## Probable short-chain dehydrogenase (PA1828), Pseudomonas aeruginosa [Q9I2R7]

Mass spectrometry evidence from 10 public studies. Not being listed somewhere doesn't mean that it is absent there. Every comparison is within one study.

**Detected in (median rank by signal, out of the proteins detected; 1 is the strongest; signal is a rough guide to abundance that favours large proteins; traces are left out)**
• cultured cells (Pseudomonas aeruginosa with Pseudomonas phage WCHPA-P1) — #560 of 3400 (1 study)
• cultured cells (Pseudomonas aeruginosa with Pseudomonas phage phiKZ) — #710 of 3000 (2 studies, 550 to 870)
• cultured cells — #750 of 3100 (8 studies, middle half 670 to 900)
• intracellular in epithelial cells (Pseudomonas aeruginosa with Homo sapiens) — #1600 of 4200 (1 study)

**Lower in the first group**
• oxaborole-resistant mutant 10 vs wild type [Pseudomonas aeruginosa cultured in LB medium to early stationary phase]: 1.6x (n=4)
• oxaborole-resistant mutant 11 vs wild type [Pseudomonas aeruginosa cultured in LB medium to early stationary phase]: 1.8x (n=4)